# Arabidopsis thaliana VSR1 (Vacuolar-sorting receptor 1) [P93026]

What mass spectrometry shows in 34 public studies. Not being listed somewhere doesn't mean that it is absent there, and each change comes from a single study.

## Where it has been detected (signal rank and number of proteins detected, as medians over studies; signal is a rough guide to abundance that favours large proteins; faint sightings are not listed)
- dry seed	no. 330 of 2800 (1 study)
- seed	no. 520 of 1400 (3 studies, 270 to 630)
- cell suspension culture	no. 1500 of 4800 (1 study)
- cultured cells	no. 1500 of 3500 (3 studies, 1200 to 1500)
- leaf epidermis (Arabidopsis thaliana with Fusarium graminearum)	no. 1600 of 3600 (1 study)
- seedling	no. 2000 of 5200 (10 studies, middle half 1700 to 3100)
- whole plant	no. 2000 of 4800 (4 studies, 1200 to 2400)
- leaf epidermis	no. 1900 of 3700 (1 study)
- shoot	no. 2400 of 5200 (4 studies, 2000 to 3900)
- leaf	no. 2000 of 3700 (2 studies, 1900 to 2100)
- root	no. 2800 of 6600 (5 studies, 1200 to 4200)

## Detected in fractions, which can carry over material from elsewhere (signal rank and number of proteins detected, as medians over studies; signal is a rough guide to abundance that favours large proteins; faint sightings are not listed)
- cultured cells, clathrin-coated vesicles	no. 31 of 3400 (1 study)
- seed, monosomes	no. 110 of 6300 (1 study)
- seed, polysomes	no. 130 of 5300 (1 study)
- chloroplasts	no. 880 of 3700 (1 study)
- root, plasma membrane	no. 1100 of 4800 (1 study)

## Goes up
- 8 h high light vs normal light, in leaves of 5-week-old Arabidopsis thaliana Col-0 plants: 3.1× (n=4)
- Cvi-0 vs Col-0, imbibed seeds, monosomal fraction, in seeds of Arabidopsis thaliana accession Cvi-0 vs seeds of Arabidopsis thaliana accession Col-0: 3.1× (n=3)
- Cvi-0 vs Col-0, imbibed seeds, polysomal fraction, in seeds of Arabidopsis thaliana accession Cvi-0 vs seeds of Arabidopsis thaliana accession Col-0: 1.8× (n=3)
- lincomycin vs untreated, in Col-0, in 6-day-old Arabidopsis thaliana Col-0 seedlings: 2.6× (n=3)

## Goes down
- imbibed (48 h) vs after-ripened seeds, monosomal fraction, in seeds of Arabidopsis thaliana accession Col-0: 6.1× (n=3)
- imbibed (48 h) vs freshly harvested seeds, polysomal fraction, in seeds of Arabidopsis thaliana accession Col-0: 4.7× (n=3)
- imbibed (48 h) vs after-ripened seeds, monosomal fraction, in seeds of Arabidopsis thaliana accession Cvi-0: 2× (n=3)
- cycloheximide (24 h) vs no cycloheximide (24 h), wild type, in 15-day-old Arabidopsis thaliana Col-0 seedlings grown on MS agar with 1% sucrose: quantified only in WT 24 h (n=5)
- carbon starvation vs control with carbon, in Arabidopsis thaliana Col-0 plants: 1.6× (n=4)
- carbon starvation vs control with carbon, in atg5 knockout, in Arabidopsis thaliana plants: 2.5× (n=4)
- carbon starvation vs control with carbon, in atg7 knockout, in Arabidopsis thaliana plants: 1.9× (n=4)